== ttg2D (Toluene-tolerance protein), Pseudomonas putida [Q88P91] ==

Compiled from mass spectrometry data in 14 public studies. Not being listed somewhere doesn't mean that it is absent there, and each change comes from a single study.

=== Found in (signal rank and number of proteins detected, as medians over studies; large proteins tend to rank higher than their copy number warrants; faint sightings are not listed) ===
cultured cells  rank 430 of 2000 (14 studies, middle half 370 to 570)

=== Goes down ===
acetate vs glucose as carbon source [Pseudomonas putida KT2440 wild-type strain cultures]: 2.1x (n=3)
48 h vs 8 h in deepwell plates [Pseudomonas putida KT2440 engineered strain 2595]: 5.4x (n=3)
50 uM PQQ vs DMSO, start-phase culture [Pseudomonas putida KT2440 cells]: 3.7x (n=4)
acetate-evolved clone vs parental strain, both grown in 100 mM acetate [genome-reduced Pseudomonas putida KT2440 SEM1.4 cells grown on acetate minimal medium]: 2.5x (n=4)